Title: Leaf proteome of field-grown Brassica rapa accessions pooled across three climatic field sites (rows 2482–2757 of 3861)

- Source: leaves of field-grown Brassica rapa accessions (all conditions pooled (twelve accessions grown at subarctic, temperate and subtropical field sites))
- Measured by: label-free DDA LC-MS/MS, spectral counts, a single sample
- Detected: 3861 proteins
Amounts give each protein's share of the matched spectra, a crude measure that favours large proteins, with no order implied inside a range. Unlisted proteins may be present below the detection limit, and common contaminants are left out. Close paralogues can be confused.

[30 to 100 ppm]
Gene or accession,Name
XP_009101955.2,aminoacylase-1B
XP_009103183.2,60S ribosomal protein L27a-2
XP_009103669.1,cytokinin riboside 5'-monophosphate phosphoribohydrolase LOG1
XP_009104150.1,carbon catabolite repressor protein 4 homolog 1
XP_009104524.1,"glyceraldehyde-3-phosphate dehydrogenase GAPCP1, chloroplastic"
XP_009104595.1,uncharacterized protein LOC103830544
XP_009105189.1,uncharacterized oxidoreductase At4g09670
XP_009105931.1,probable cinnamyl alcohol dehydrogenase 1
XP_009106287.1,nucleolin 2-like
XP_009106586.1,gamma-glutamyl hydrolase 2
XP_009106773.1,chaperone protein DnaJ
XP_009106987.2,protein DJ-1 homolog B
XP_009107473.1,prolyl-tRNA editing protein ProX
XP_009108063.1,bifunctional purple acid phosphatase 26 isoform X1
XP_009108098.1,UDP-glycosyltransferase 75C1
XP_009110511.1,myrosinase
XP_009110524.1,transmembrane 9 superfamily member 2
XP_009111294.1,uncharacterized protein LOC103836754
XP_009113380.2,uncharacterized protein LOC103838680
XP_009120169.1,"glucan endo-1,3-beta-glucosidase 13"
XP_009121706.1,translocon-associated protein subunit beta
XP_009123615.1,glutathionyl-hydroquinone reductase YqjG
XP_009125929.1,phospholipid:diacylglycerol acyltransferase 1
XP_009126394.1,uncharacterized protein LOC103851305 isoform X1
XP_009132922.1,probable peroxygenase 3
XP_009133109.1,translin isoform X1
XP_009133281.2,ethanolamine-phosphate cytidylyltransferase
XP_009133800.1,short-chain dehydrogenase reductase 3a isoform X1
XP_009135685.2,probable inactive serine/threonine-protein kinase fnkC
XP_009135771.1,UDP-glycosyltransferase 71B2
XP_009136243.1,proline iminopeptidase
XP_009136423.1,nuclear transport factor 2 isoform X1
XP_009137450.2,NADPH--cytochrome P450 reductase 1 isoform X1
XP_009139679.1,putative glucose-6-phosphate 1-epimerase
XP_009142315.1,uncharacterized protein LOC103866188
XP_009145643.1,"protein TRIGALACTOSYLDIACYLGLYCEROL 2, chloroplastic"
XP_009146438.2,L-arabinokinase
XP_009147041.1,"protein ACTIVITY OF BC1 COMPLEX KINASE 7, chloroplastic"
XP_009150510.1,peptidyl-prolyl cis-trans isomerase FKBP12
XP_009150996.1,"protein RETICULATA-RELATED 1, chloroplastic"
XP_009151458.1,"granule-bound starch synthase 1, chloroplastic/amyloplastic"
XP_018514140.1,protein WEAK CHLOROPLAST MOVEMENT UNDER BLUE LIGHT 1
XP_033135042.1,uncharacterized protein At3g43530-like
XP_033136917.1,"glutamine--tRNA ligase, cytoplasmic isoform X1"
XP_033140683.1,probable sucrose-phosphate synthase 4
XP_033142801.1,UDP-glycosyltransferase 71B2
XP_033144323.1,uncharacterized protein LOC103859022 isoform X2
XP_033144960.1,sanguinarine reductase

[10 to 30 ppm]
Id,Description
GR1,"Glutathione reductase, cytosolic"
NP_001288810.1,nitrilase 2-like
NP_001288848.1,"ornithine aminotransferase, mitochondrial"
NP_001288918.1,stem-specific protein TSJT1-like
NP_001288964.1,mitochondrial outer membrane protein porin 3
XP_009101242.1,"single-stranded DNA-binding protein WHY3, chloroplastic isoform X1"
XP_009101750.1,mitochondrial import receptor subunit TOM9-2
XP_009101859.2,coatomer subunit alpha-2
XP_009102406.1,uncharacterized protein LOC103828550 isoform X1
XP_009102457.1,60S ribosomal protein L13a-2
XP_009102888.1,uncharacterized protein LOC103828992 isoform X1
XP_009102978.1,mitochondrial import receptor subunit TOM20-2
XP_009103247.1,probable protein phosphatase 2C 9
XP_009103295.1,TOM1-like protein 3
XP_009103450.1,PI-PLC X domain-containing protein At5g67130
XP_009103533.1,UPF0261 protein y4oU isoform X1
XP_009104098.1,vesicle-associated protein 1-2
XP_009104368.1,probable polygalacturonase
XP_009104464.1,glycerol kinase
XP_009104886.1,sucrose transport protein SUC1
XP_009105157.1,ubiquitin carboxyl-terminal hydrolase 2
XP_009105320.1,very-long-chain 3-oxoacyl-CoA reductase 1
XP_009105510.1,"carbamoyl-phosphate synthase small chain, chloroplastic isoform X1"
XP_009106172.1,mitochondrial import inner membrane translocase subunit TIM13
XP_009106229.1,gibberellin-regulated protein 1
XP_009106560.1,"solanesyl diphosphate synthase 1, chloroplastic"
XP_009106649.1,nuclear-pore anchor
XP_009107631.1,L-ascorbate oxidase homolog
XP_009107901.1,protein GrpE isoform X2
XP_009108181.1,peroxidase 39
XP_009108276.1,RGG repeats nuclear RNA binding protein A isoform X1
XP_009108739.1,"4-hydroxy-3-methylbut-2-enyl diphosphate reductase, chloroplastic"
XP_009108823.1,"glutamyl-tRNA(Gln) amidotransferase subunit C, chloroplastic/mitochondrial"
XP_009109116.1,SUMO-conjugating enzyme UBC9
XP_009109183.1,uncharacterized protein LOC103834844
XP_009109413.1,cinnamyl alcohol dehydrogenase 8
XP_009109561.1,NPC intracellular cholesterol transporter 1
XP_009109562.1,"histidine--tRNA ligase, chloroplastic/mitochondrial"
XP_009109892.1,glycine-rich RNA-binding protein 10 isoform X1
XP_009110240.1,protein FREE1
XP_009110271.1,"gamma carbonic anhydrase 1, mitochondrial"
XP_009110365.2,receptor for activated C kinase 1A
XP_009110703.1,"starch synthase 3, chloroplastic/amyloplastic"
XP_009111177.1,"protein LOW PSII ACCUMULATION 1, chloroplastic"
XP_009111184.1,60S ribosomal protein L19-1
XP_009111341.2,E3 ubiquitin-protein ligase RING1-like
XP_009112196.1,"cysteine desulfurase, mitochondrial"
XP_009113345.1,alkane hydroxylase MAH1-like
XP_009113353.1,"prolycopene isomerase, chloroplastic isoform X1"
XP_009113739.1,"glucose-1-phosphate adenylyltransferase large subunit 2, chloroplastic isoform X1"
XP_009113803.1,"ALBINO3-like protein 1, chloroplastic isoform X1"
XP_009113825.2,actin-histidine N-methyltransferase isoform X1
XP_009114114.1,"allene oxide cyclase 3, chloroplastic"
XP_009114369.2,cullin-4
XP_009114732.1,alpha-L-fucosidase 2
XP_009114734.1,"dihydrolipoyllysine-residue acetyltransferase component 5 of pyruvate dehydrogenase complex, chloroplastic"
XP_009115810.1,vacuolar protein sorting-associated protein 35C
XP_009116134.1,ABC transporter F family member 4
XP_009116232.1,"methionine--tRNA ligase, chloroplastic/mitochondrial"
XP_009116322.1,copper transport protein CCH
XP_009116391.1,"50S ribosomal protein 5, chloroplastic"
XP_009116429.1,"glucan endo-1,3-beta-glucosidase, acidic isoform"
XP_009116921.1,dnaJ protein ERDJ3B
XP_009117087.1,early nodulin-like protein 1
XP_009117140.1,NADP-dependent glyceraldehyde-3-phosphate dehydrogenase
XP_009117282.1,nicotinate phosphoribosyltransferase 2
XP_009117333.1,putative ion channel POLLUX-like 2 isoform X1
XP_009117402.1,SUMO-activating enzyme subunit 2 isoform X1
XP_009117405.2,V-type proton ATPase subunit a2
XP_009117422.1,ubiquitin recognition factor in ER-associated degradation protein 1 isoform X1
XP_009117537.1,nucleosome assembly protein 1
XP_009117871.1,dynamin-related protein 1C
XP_009117946.2,"fructose-bisphosphate aldolase-lysine N-methyltransferase, chloroplastic"
XP_009119290.1,pre-mRNA-processing factor 19 homolog 1
XP_009119406.1,"thioredoxin M3, chloroplastic isoform X1"
XP_009119884.2,protein BOBBER 1
XP_009120115.1,uridine kinase-like protein 4
XP_009120335.1,uncharacterized protein LOC103845252
XP_009120666.2,ruvB-like protein 1
XP_009120800.1,glutaredoxin-C4
XP_009120824.1,probable galactinol--sucrose galactosyltransferase 6 isoform X1
XP_009121057.2,NADH--cytochrome b5 reductase 1
XP_009121225.1,coatomer subunit gamma
XP_009121474.1,glutamine synthetase cytosolic isozyme 1-4 isoform X1
XP_009121538.1,"probable endo-1,3(4)-beta-glucanase ARB_01444"
XP_009121758.1,leucine aminopeptidase isoform X1
XP_009121853.1,exocyst complex component SEC10b
XP_009121872.1,dihydropyrimidinase
XP_009122411.1,flavonoid 3'-monooxygenase
XP_009122482.1,flavonol synthase/flavanone 3-hydroxylase
XP_009122699.2,FAD synthase isoform X1
XP_009123014.1,probable calcium-binding protein CML49
XP_009123176.1,"heme oxygenase 1, chloroplastic"
XP_009123449.1,WPP domain-containing protein 2
XP_009123981.1,probable low-specificity L-threonine aldolase 2
XP_009124044.2,protein SIEVE ELEMENT OCCLUSION B isoform X1
XP_009124245.2,DNA-binding protein SMUBP-2
XP_009125053.2,"ATP-dependent zinc metalloprotease FTSH 3, mitochondrial"
XP_009125217.1,uncharacterized protein LOC103850252
XP_009125713.1,protein transport protein Sec24-like At4g32640
XP_009125961.1,translocon-associated protein subunit beta
XP_009125967.1,COP9 signalosome complex subunit 3
XP_009126255.1,G-type lectin S-receptor-like serine/threonine-protein kinase At1g67520
XP_009126373.2,"aspartate aminotransferase, cytoplasmic isozyme 1"
XP_009126393.1,"chaperonin-like RbcX protein 2, chloroplastic"
XP_009126736.2,40S ribosomal protein S6-1
XP_009127212.1,"glucan endo-1,3-beta-glucosidase 5"
XP_009127375.2,"tocopherol O-methyltransferase, chloroplastic isoform X1"
XP_009127510.1,glycerophosphodiester phosphodiesterase GDPDL3
XP_009128399.1,protein RAE1
XP_009128405.1,"acetylornithine aminotransferase, chloroplastic/mitochondrial"
XP_009128436.1,"threonine synthase 1, chloroplastic"
XP_009128635.1,xaa-Pro dipeptidase
XP_009129425.2,"photosystem II reaction center PSB28 protein, chloroplastic"
XP_009129731.1,putative lipid-transfer protein DIR1
XP_009129919.1,uncharacterized protein LOC103854707
XP_009130061.1,histone H3.3
XP_009130446.1,protein EXORDIUM-like 2
XP_009130717.1,cell division control protein 48 homolog E
XP_009131060.1,alpha-galactosidase 2
XP_009132019.1,non-specific lipid-transfer protein 3
XP_009132054.2,40S ribosomal protein S4-2
XP_009132187.1,"asparagine--tRNA ligase, cytoplasmic 1"
XP_009132597.1,hypersensitive-induced response protein 4
XP_009132626.1,"probable pterin-4-alpha-carbinolamine dehydratase, chloroplastic"
XP_009133101.1,S-adenosylmethionine synthase 3
XP_009133637.2,UDP-glycosyltransferase 74F2
XP_009133865.1,histone H2B.3
XP_009133878.1,beta-galactosidase 8
XP_009134258.2,flavonoid 3'-monooxygenase CYP75B137
XP_009134326.1,monothiol glutaredoxin-S17
XP_009134379.1,auxin-binding protein 1
XP_009134866.3,"long chain acyl-CoA synthetase 6, peroxisomal"
XP_009135040.1,cell division control protein 48 homolog A
XP_009135083.2,DNA-directed RNA polymerase II subunit 2
XP_009135689.1,calcium-dependent protein kinase 9
XP_009135867.2,UDP-glucuronate 4-epimerase 6
XP_009136102.1,RPM1-interacting protein 4
XP_009136151.2,"threonine--tRNA ligase, chloroplastic/mitochondrial 2"
XP_009136161.1,"chlorophyll a-b binding protein 2.1, chloroplastic"
XP_009136520.1,ADP-ribosylation factor-like protein 8a
XP_009136825.2,"beta-amylase 3, chloroplastic"
XP_009137150.1,calcium-binding protein CML42
XP_009137194.1,uncharacterized protein LOC103861233
XP_009137217.1,peptide methionine sulfoxide reductase B5
XP_009137293.1,"PGR5-like protein 1A, chloroplastic isoform X1"
XP_009137364.2,cystine lyase CORI3-like
XP_009137447.1,"thioredoxin-like 4, chloroplastic isoform X1"
XP_009137770.1,"external alternative NAD(P)H-ubiquinone oxidoreductase B1, mitochondrial"
XP_009137807.1,"3-oxo-Delta(4,5)-steroid 5-beta-reductase"
XP_009138204.1,L-galactose dehydrogenase
XP_009139127.1,heat shock 70 kDa protein 15
XP_009139276.1,universal stress protein PHOS34
XP_009139380.1,"protochlorophyllide-dependent translocon component 52, chloroplastic"
XP_009139598.1,cytochrome P450 83A1
XP_009139971.1,serine carboxypeptidase-like 13 isoform X2
XP_009140078.1,glutathione S-transferase T1
XP_009140107.2,DJ-1 protein homolog E
XP_009140134.1,protein HLB1
XP_009140162.1,calcium-binding protein CML24
XP_009140615.1,probable protein phosphatase 2C 21 isoform X1
XP_009140672.1,putative clathrin assembly protein At2g25430
XP_009140705.1,"tryptophan--tRNA ligase, chloroplastic/mitochondrial isoform X1"
XP_009140733.1,protein phosphatase 1 regulatory subunit 12A isoform X2
XP_009140818.2,"uncharacterized protein At2g27730, mitochondrial"
XP_009140831.1,serine carboxypeptidase-like 51
XP_009140943.1,"inner membrane protein ALBINO3, chloroplastic"
XP_009142072.1,DEAD-box ATP-dependent RNA helicase 37
XP_009142369.1,DEAD-box ATP-dependent RNA helicase 6
XP_009142432.1,cytochrome B5
XP_009142910.1,3-isopropylmalate dehydratase small subunit 1
XP_009143173.1,"cell division protein FtsY homolog, chloroplastic"
XP_009143262.1,eukaryotic translation initiation factor 3 subunit F
XP_009143764.1,katanin p60 ATPase-containing subunit A-like 2 isoform X1
XP_009143855.1,"heat shock protein 21, chloroplastic"
XP_009144430.1,uncharacterized protein At4g28440
XP_009145233.1,upstream activation factor subunit UAF30
XP_009145642.2,"aspartate carbamoyltransferase, chloroplastic"
XP_009145791.2,"phosphatidylinositol 3,4,5-trisphosphate 3-phosphatase and protein-tyrosine-phosphatase PTEN2A"
XP_009146616.1,uncharacterized protein LOC103870256
XP_009146683.2,protein RISC-INTERACTING CLEARING 3'-5' EXORIBONUCLEASE 1 isoform X1
XP_009147017.2,60S ribosomal protein L36a
XP_009147079.2,auxin-induced in root cultures protein 12
XP_009147103.2,callose synthase 9
XP_009147104.1,putative oxidoreductase TDA3
XP_009147324.1,aspartic proteinase-like protein 2
XP_009147589.2,"persulfide dioxygenase ETHE1 homolog, mitochondrial"
XP_009147763.1,RNA-binding protein Y14
XP_009147785.1,uncharacterized protein LOC103871303
XP_009147839.1,uncharacterized protein LOC103871347
XP_009147949.1,histone H1
XP_009147954.1,putative DNA-binding protein At1g48610 isoform X1
XP_009148083.1,protein SUPPRESSOR OF K(+) TRANSPORT GROWTH DEFECT 1
XP_009148103.1,protein STRICTOSIDINE SYNTHASE-LIKE 3
XP_009148284.1,uncharacterized protein LOC103871757
XP_009148565.1,uncharacterized protein LOC103871978
XP_009148905.2,ABC transporter G family member 35
XP_009149941.1,xylulose kinase 2
XP_009149961.1,ras-related protein RABA2c
XP_009149982.1,17.4 kDa class I heat shock protein
XP_009150063.2,mitogen-activated protein kinase 3
XP_009150449.1,ultraviolet-B receptor UVR8
XP_009150500.1,"dicarboxylate transporter 2.1, chloroplastic"
XP_009150668.1,lysosomal Pro-X carboxypeptidase
XP_009151230.1,probable nucleolar protein 5-1
XP_009151402.1,peroxisomal membrane protein PEX14
XP_009151587.2,eukaryotic peptide chain release factor subunit 1-1
XP_009151947.1,zingipain-2
XP_009152070.1,cytochrome P450 71B22
XP_018508276.1,uncharacterized protein LOC103831167
XP_018509534.2,"phosphoribulokinase, chloroplastic"
XP_018511116.1,"quinolinate synthase, chloroplastic"
XP_018511225.1,glucosidase 2 subunit beta isoform X1
XP_018511288.1,folylpolyglutamate synthase isoform X1
XP_018513601.1,"lipoyl synthase, chloroplastic isoform X2"
XP_033128581.1,uncharacterized protein LOC103871607 isoform X1
XP_033129078.1,probable carboxylesterase 7 isoform X2
XP_033129798.1,indole-3-acetaldehyde oxidase isoform X1
XP_033129986.1,serine/arginine-rich splicing factor SR34A isoform X1
XP_033135689.1,mitochondrial amidoxime reducing component 2
XP_033136955.1,probable mitochondrial import inner membrane translocase subunit TIM21 isoform X1
XP_033137302.1,berberine bridge enzyme-like 4
XP_033137753.1,"protein MITOFERRINLIKE 1, chloroplastic"
XP_033140960.1,inositol hexakisphosphate and diphosphoinositol-pentakisphosphate kinase VIP1 isoform X1
XP_033144710.1,serine/threonine-protein phosphatase PP1 isozyme 1
XP_033145040.1,acyl-CoA-binding domain-containing protein 6
XP_033145736.1,villin-4
XP_033146624.1,"acyl-coenzyme A oxidase 4, peroxisomal-like"